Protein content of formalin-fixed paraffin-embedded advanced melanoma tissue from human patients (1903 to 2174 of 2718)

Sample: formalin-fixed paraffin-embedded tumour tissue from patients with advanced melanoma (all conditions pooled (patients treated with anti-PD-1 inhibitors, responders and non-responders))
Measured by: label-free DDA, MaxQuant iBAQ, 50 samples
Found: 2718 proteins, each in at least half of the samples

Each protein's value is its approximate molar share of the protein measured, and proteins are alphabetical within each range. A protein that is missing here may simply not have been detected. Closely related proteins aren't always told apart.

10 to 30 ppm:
Proline-rich AKT1 substrate 1 (AKT1S1)
Methylmalonate-semialdehyde/malonate-semialdehyde dehydrogenase [acylating], mitochondrial (ALDH6A1)
AP-1 complex subunit beta-1 (AP1B1)
AP-2 complex subunit sigma (AP2S1)
ADP-ribosylation factor GTPase-activating protein 3 (ARFGAP3)
Argininosuccinate lyase (ASL)
V-type proton ATPase subunit d 1 (ATP6V0D1)
Bridging integrator 2 (BIN2)
Biogenesis of lysosome-related organelles complex 1 subunit 4 (BLOC1S4)
Ester hydrolase C11orf54 (C11orf54)
Complement C1r subcomponent (C1R)
Coiled-coil domain-containing protein 22 (CCDC22)
Coiled-coil domain-containing protein 9 (CCDC9)
Complement factor H (CFH)
Chromodomain-helicase-DNA-binding protein 4 (CHD4)
Creatine kinase U-type, mitochondrial (CKMT1A)
Chloride channel CLIC-like protein 1 (CLCC1)
Chloride intracellular channel protein 4 (CLIC4)
CCR4-NOT transcription complex subunit 3 (CNOT3)
Coatomer subunit beta' (COPB2)
Disabled homolog 2 (DAB2)
Aspartyl aminopeptidase (DNPEP)
Enhancer of mRNA-decapping protein 4 (EDC4)
116 kDa U5 small nuclear ribonucleoprotein component (EFTUD2)
Interferon-induced, double-stranded RNA-activated protein kinase (EIF2AK2)
Epidermal growth factor receptor substrate 15 (EPS15)
ERO1-like protein alpha (ERO1A)
Phenylalanine--tRNA ligase beta subunit (FARSB)
Gamma-glutamylcyclotransferase (GGCT)
Guanine nucleotide-binding protein G(q) subunit alpha (GNAQ)
Intercellular adhesion molecule 3 (ICAM3)
Immunoglobulin heavy variable 3-49 (IGHV3-49)
Probable E3 ubiquitin-protein ligase IRF2BPL (IRF2BPL)
Integrin alpha-M (ITGAM)
Epididymis-specific alpha-mannosidase (MAN2B2)
Methyl-CpG-binding domain protein 2 (MBD2)
MICAL-like protein 1 (MICALL1)
Matrix metalloproteinase-14 (MMP14)
Large ribosomal subunit protein uL4m (MRPL4)
Large ribosomal subunit protein mL49 (MRPL49)
Alpha-N-acetylglucosaminidase (NAGLU)
NADH dehydrogenase [ubiquinone] 1 alpha subcomplex subunit 12 (NDUFA12)
Deubiquitinase OTUD6B (OTUD6B)
Pleckstrin (PLEK)
Protein phosphatase 1B (PPM1B)
Protein phosphatase 1 regulatory subunit 12C (PPP1R12C)
Proline-rich protein PRCC (PRCC)
Protein arginine N-methyltransferase 5 (PRMT5)
U4/U6 small nuclear ribonucleoprotein Prp3 (PRPF3)
Receptor-type tyrosine-protein phosphatase C (PTPRC)
Ras-related protein Rab-21 (RAB21)
CapZ-interacting protein (RCSD1)
Regulator of G-protein signaling 10 (RGS10)
RWD domain-containing protein 4 (RWDD4)
Protein scribble homolog (SCRIB)
45 kDa calcium-binding protein (SDF4)
Splicing factor 3B subunit 3 (SF3B3)
SWI/SNF complex subunit SMARCC2 (SMARCC2)
Serine/threonine-protein kinase 4 (STK4)
Syntaxin-6 (STX6)
Protein SGT1 homolog (SUGT1)
TBC1 domain family member 5 (TBC1D5)
Tetratricopeptide repeat protein 1 (TTC1)
Ubiquitin-conjugating enzyme E2 G1 (UBE2G1)
Ubiquilin-2 (UBQLN2)
WD repeat-containing protein 13 (WDR13)
YLP motif-containing protein 1 (YLPM1)
YTH domain-containing family protein 3 (YTHDF3)

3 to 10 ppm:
Alanyl-tRNA editing protein Aarsd1 (AARSD1)
BRISC complex subunit Abraxas 2 (ABRAXAS2)
Short-chain specific acyl-CoA dehydrogenase, mitochondrial (ACADS)
Golgi resident protein GCP60 (ACBD3)
Angiotensin-converting enzyme (ACE)
Fatty acid CoA ligase Acsl3 (ACSL3)
Acylphosphatase-1 (ACYP1)
Protein argonaute-2 (AGO2)
Delta-1-pyrroline-5-carboxylate dehydrogenase, mitochondrial (ALDH4A1)
AP-3 complex subunit delta-1 (AP3D1)
Actin-related protein 2/3 complex subunit 1A (ARPC1A)
Lipid droplet-regulating VLDL assembly factor AUP1 (AUP1)
BAG family molecular chaperone regulator 1 (BAG1)
Myc box-dependent-interacting protein 1 (BIN1)
Bystin (BYSL)
Voltage-dependent calcium channel subunit alpha-2/delta-1 (CACNA2D1)
Multifunctional protein CAD (CAD)
Adenylyl cyclase-associated protein 2 (CAP2)
Cysteine--tRNA ligase, cytoplasmic (CARS1)
Caveolae-associated protein 2 (CAVIN2)
Coiled-coil and C2 domain-containing protein 1B (CC2D1B)
Coiled-coil domain-containing protein 43 (CCDC43)
PAT complex subunit CCDC47 (CCDC47)
Scavenger receptor cysteine-rich type 1 protein M130 (CD163)
Cdc42 effector protein 4 (CDC42EP4)
CDKN2A-interacting protein (CDKN2AIP)
MICOS complex subunit MIC25 (CHCHD6)
CAP-Gly domain-containing linker protein 1 (CLIP1)
Collagen alpha-1(V) chain (COL5A1)
Cartilage oligomeric matrix protein (COMP)
Cleavage stimulation factor subunit 1 (CSTF1)
Cytochrome c1, heme protein, mitochondrial (CYC1)
DNA damage-binding protein 1 (DDB1)
ATP-dependent RNA helicase DDX39A (DDX39A)
Probable ATP-dependent RNA helicase DDX46 (DDX46)
Dehydrogenase/reductase SDR family member 4 (DHRS4)
Dihydrolipoyllysine-residue acetyltransferase component of pyruvate dehydrogenase complex, mitochondrial (DLAT)
Developmentally-regulated GTP-binding protein 1 (DRG1)
Dual specificity protein phosphatase 23 (DUSP23)
Epithelial cell-transforming sequence 2 oncogene-like (ECT2L)
EH domain-binding protein 1-like protein 1 (EHBP1L1)
Translation initiation factor eIF2B subunit delta (EIF2B4)
Eukaryotic translation initiation factor 5B (EIF5B)
EMILIN-2 (EMILIN2)
Epidermal growth factor receptor kinase substrate 8 (EPS8)
Epidermal growth factor receptor kinase substrate 8-like protein 1 (EPS8L1)
Endoplasmic reticulum aminopeptidase 1 (ERAP1)
Protein FAM136A (FAM136A)
FERM, ARHGEF and pleckstrin domain-containing protein 1 (FARP1)
Adrenodoxin, mitochondrial (FDX1)
Ferredoxin-2, mitochondrial (FDX2)
FK506-binding protein 15 (FKBP15)
Peptidyl-prolyl cis-trans isomerase FKBP5 (FKBP5)
Trifunctional purine biosynthetic protein adenosine-3 (GART)
Transcriptional repressor p66-beta (GATAD2B)
Grancalcin (GCA)
GRB10-interacting GYF protein 2 (GIGYF2)
ARF GTPase-activating protein GIT1 (GIT1)
GMP reductase 1 (GMPR)
Glucosamine-6-phosphate deaminase 1 (GNPDA1)
Golgi membrane protein 1 (GOLM1)
Protein GOLM2 (GOLM2)
Golgi SNAP receptor complex member 1 (GOSR1)
Glycerol-3-phosphate dehydrogenase, mitochondrial (GPD2)
Gasdermin-D (GSDMD)
GDH/6PGL endoplasmic bifunctional protein (H6PD)
Hepatoma-derived growth factor-related protein 2 (HDGFL2)
Haloacid dehalogenase-like hydrolase domain-containing protein 3 (HDHD3)
Protein HGH1 homolog (HGH1)
HLA class I histocompatibility antigen, alpha chain F (HLA-F)
Protein Hook homolog 3 (HOOK3)
Isoleucine--tRNA ligase, cytoplasmic (IARS1)
Integrin-linked kinase-associated serine/threonine phosphatase 2C (ILKAP)
Inverted formin-2 (INF2)
Importin-7 (IPO7)
Interferon regulatory factor 2-binding protein 2 (IRF2BP2)
Integrin alpha-5 (ITGA5)
Integrin alpha-6 (ITGA6)
Inter-alpha-trypsin inhibitor heavy chain H3 (ITIH3)
Lysine-specific histone demethylase 1A (KDM1A)
Uncharacterized protein KIAA1143 (KIAA1143)
Importin subunit alpha-5 (KPNA1)
Leukocyte-associated immunoglobulin-like receptor 1 (LAIR1)
Glutathione S-transferase LANCL1 (LANCL1)
Inner nuclear membrane protein Man1 (LEMD3)
Mitochondrial proton/calcium exchanger protein (LETM1)
Leukocyte immunoglobulin-like receptor subfamily B member 2 (LILRB2)
Vesicular integral-membrane protein VIP36 (LMAN2)
Leucine-rich repeat and calponin homology domain-containing protein 4 (LRCH4)
Leucine-rich PPR motif-containing protein, mitochondrial (LRPPRC)
Luc7-like protein 3 (LUC7L3)
Dual specificity mitogen-activated protein kinase kinase 1 (MAP2K1)
Mitogen-activated protein kinase 14 (MAPK14)
MAP kinase-activated protein kinase 2 (MAPKAPK2)
Methionine--tRNA ligase, cytoplasmic (MARS1)
Membrane-bound acylglycerophosphatidylinositol O-acyltransferase MBOAT7 (MBOAT7)
Methylcrotonoyl-CoA carboxylase beta chain, mitochondrial (MCCC2)
Mediator of DNA damage checkpoint protein 1 (MDC1)
Magnesium-dependent phosphatase 1 (MDP1)
MTOR-associated protein MEAK7 (MEAK7)
55 kDa erythrocyte membrane protein (MPP1)
Myosin phosphatase Rho-interacting protein (MPRIP)
C-type mannose receptor 2 (MRC2)
Large ribosomal subunit protein bL17m (MRPL17)
Large ribosomal subunit protein bL19m (MRPL19)
Large ribosomal subunit protein mL41 (MRPL41)
Unconventional myosin-XVIIIa (MYO18A)
Unconventional myosin-If (MYO1F)
Unconventional myosin-Va (MYO5A)
N-alpha-acetyltransferase 10 (NAA10)
ATP-dependent (S)-NAD(P)H-hydrate dehydratase (NAXD)
Serine/threonine-protein kinase Nek9 (NEK9)
Nucleolar and coiled-body phosphoprotein 1 (NOLC1)
Nucleolar protein 16 (NOP16)
Nucleolar protein 56 (NOP56)
Nuclear protein localization protein 4 homolog (NPLOC4)
FMR1-interacting protein NUFIP2 (NUFIP2)
Protein numb homolog (NUMB)
Nuclear pore complex protein Nup107 (NUP107)
Ornithine aminotransferase, mitochondrial (OAT)
Oxysterol-binding protein 1 (OSBP)
Prolyl 4-hydroxylase subunit alpha-2 (P4HA2)
Protein kinase C and casein kinase substrate in neurons protein 3 (PACSIN3)
Serine/threonine-protein kinase PAK 1 (PAK1)
Protein PBDC1 (PBDC1)
Phosphoenolpyruvate carboxykinase [GTP], mitochondrial (PCK2)
Ethanolamine-phosphate cytidylyltransferase (PCYT2)
Platelet endothelial cell adhesion molecule (PECAM1)
Peroxisomal biogenesis factor 19 (PEX19)
Phosphatidylinositol transfer protein alpha isoform (PITPNA)
Perilipin-2 (PLIN2)
Phosphomevalonate kinase (PMVK)
Peptidyl-prolyl cis-trans isomerase H (PPIH)
Protein phosphatase 1A (PPM1A)
Serine/threonine-protein phosphatase 2A 55 kDa regulatory subunit B alpha isoform (PPP2R2A)
Serine/threonine-protein phosphatase 2A 56 kDa regulatory subunit delta isoform (PPP2R5D)
Protein phosphatase 3 catalytic subunit alpha (PPP3CA)
U4/U6 small nuclear ribonucleoprotein Prp4 (PRPF4)
Pre-mRNA-processing factor 6 (PRPF6)
Phosphoribosyl pyrophosphate synthase-associated protein 2 (PRPSAP2)
Proteasome subunit beta type-9 (PSMB9)
Phosphoserine phosphatase (PSPH)
N-acetyltaurine hydrolase (PTER)
Tyrosine-protein phosphatase non-receptor type 6 (PTPN6)
Ras-related protein Rab-10 (RAB10)
DNA repair protein RAD50 (RAD50)
RNA-binding protein 10 (RBM10)
RNA-binding protein 15 (RBM15)
Ribonuclease H2 subunit C (RNASEH2C)
Ribose-5-phosphate isomerase (RPIA)
Dolichyl-diphosphooligosaccharide--protein glycosyltransferase subunit 2 (RPN2)
Regulation of nuclear pre-mRNA domain-containing protein 1A (RPRD1A)
Ras-related protein R-Ras (RRAS)
RUN and FYVE domain-containing protein 1 (RUFY1)
Phosphatidylinositol-3-phosphatase SAC1 (SACM1L)
Scaffold attachment factor B2 (SAFB2)
SAM and SH3 domain-containing protein 3 (SASH3)
Secernin-2 (SCRN2)
Serpin B3 (SERPINB3)
SH3 and PX domain-containing protein 2B (SH3PXD2B)
Solute carrier family 12 member 2 (SLC12A2)
Solute carrier family 12 member 9 (SLC12A9)
Neutral amino acid transporter B(0) (SLC1A5)
Anion exchange protein 2 (SLC4A2)
Sodium/hydrogen exchanger 6 (SLC9A6)
STE20-like serine/threonine-protein kinase (SLK)
Stromal membrane-associated protein 2 (SMAP2)
SWI/SNF-related matrix-associated actin-dependent regulator of chromatin subfamily A member 5 (SMARCA5)
SWI/SNF-related matrix-associated actin-dependent regulator of chromatin subfamily B member 1 (SMARCB1)
SWI/SNF-related matrix-associated actin-dependent regulator of chromatin subfamily D member 2 (SMARCD2)
Structural maintenance of chromosomes protein 1A (SMC1A)
Nonsense-mediated mRNA decay factor SMG9 (SMG9)
Sorbin and SH3 domain-containing protein 1 (SORBS1)
Sorbin and SH3 domain-containing protein 2 (SORBS2)
Sushi repeat-containing protein SRPX (SRPX)
Serine/arginine-rich splicing factor 6 (SRSF6)
Serine/threonine-protein kinase 25 (STK25/STK24/STK26)
Striatin (STRN)
Syntaxin-5 (STX5)
SUN domain-containing protein 1 (SUN1)
Synaptopodin-2 (SYNPO2)
THUMP domain-containing protein 1 (THUMPD1)
Transportin-1 (TNPO1)
TP53-binding protein 1 (TP53BP1)
E3 ubiquitin/ISG15 ligase TRIM25 (TRIM25)
Translin-associated protein X (TSNAX)
Tetratricopeptide repeat protein 9C (TTC9C)
UDP-N-acetylhexosamine pyrophosphorylase-like protein 1 (UAP1L1)
SUMO-conjugating enzyme UBC9 (UBE2I)
Ubiquitin-like domain-containing CTD phosphatase 1 (UBLCP1)
E3 UFM1-protein ligase 1 (UFL1)
Ubiquitin carboxyl-terminal hydrolase 10 (USP10)
Vascular cell adhesion protein 1 (VCAM1)
Vacuolar protein-sorting-associated protein 36 (VPS36)
von Willebrand factor (VWF)
Putative WAS protein family homolog 3 (WASH3P/WASH2P)
WASH complex subunit 2A (WASHC2A)
Wolframin (WFS1)
Xaa-Pro aminopeptidase 1 (XPNPEP1)
DNA repair protein XRCC1 (XRCC1)
Zinc finger CCCH domain-containing protein 15 (ZC3H15)
E3 ubiquitin-protein ligase ZFP91 (ZFP91)
Zinc finger RNA-binding protein (ZFR)
Zinc finger protein 106 (ZNF106)